**PSG1, Pregnancy-specific beta-1-glycoprotein 1, Homo sapiens [P11464]**

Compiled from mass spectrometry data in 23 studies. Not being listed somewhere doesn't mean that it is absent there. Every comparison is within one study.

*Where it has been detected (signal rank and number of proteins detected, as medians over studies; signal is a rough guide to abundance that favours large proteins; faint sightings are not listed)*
- seminal vesicle [#180 of 1800 (1 study)]
- placenta [#270 of 1600 (3 studies, 180 to 710)]
- placental villi (Homo sapiens with Zika virus) [#520 of 3200 (1 study)]
- placental villi [#590 of 3200 (1 study)]
- chorionic villus [#300 of 680 (1 study)]
- amniotic fluid [#570 of 1700 (2 studies, 560 to 570)]
- adrenal gland [#950 of 3600 (1 study)]
- chorionic villi [#700 of 1100 (2 studies, 480 to 920)]
- BT12 cells [#1100 of 2400 (1 study)]
- SNU-423 cells [#4300 of 6600 (1 study)]
- NCI-H1568 cells [#4900 of 7200 (1 study)]

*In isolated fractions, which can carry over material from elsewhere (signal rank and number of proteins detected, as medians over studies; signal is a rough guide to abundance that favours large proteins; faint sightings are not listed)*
- amniotic fluid, depleted of abundant proteins (Homo sapiens with Human cytomegalovirus) [#140 of 960 (1 study)]
- SW480 cells, culture medium [#470 of 5100 (1 study)]
- HS-5 cells, culture medium [#400 of 1900 (1 study)]

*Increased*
- about 31-33 weeks vs about 20 weeks of gestation [albumin-depleted amniotic fluid from pregnant women]: 2.9-fold (n=7)
- about 31-33 weeks vs about 26 weeks of gestation [albumin-depleted amniotic fluid from pregnant women]: 3.4-fold (n=7)
- third trimester vs first trimester, unassisted conception [blood plasma of women with a live birth after infertility]: 13-fold (n=4)
- normotensive pregnancy vs non-pregnant [cerebrospinal fluid of adult women]: quantified only in Normotensive pregnant (n=29)
- preeclamptic pregnancy vs non-pregnant [cerebrospinal fluid of adult women]: quantified only in Preeclampsia (n=29)
- narciclasine (24 h) vs DMSO [human HMC3 microglial cells]: 2.7-fold (n=3)
- GRASP55 knockout vs wild type [secreted proteins in culture medium of human WI-26 fibroblasts]: 2.1-fold (n=4)

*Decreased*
- myelomeningocele vs healthy fetuses [amniotic fluid supernatant from human fetal pregnancies]: 1.9-fold (n=18)
- conversion into adipocyte-like cells vs non-converted fibroblasts [normal human dermal fibroblasts cultured in vitro]: quantified only in Fibroblasts (n=6)
- erdafitinib-resistant vs parental [human JMSU1 bladder cancer cells]: 1.8-fold (n=3)

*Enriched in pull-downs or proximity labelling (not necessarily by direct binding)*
- 3xFLAG-AMBRA1 pull-down vs 3xFLAG alone [anti-FLAG pull-downs from human BT-12 atypical teratoid rhabdoid tumor cells]: 2.3-fold (n=5)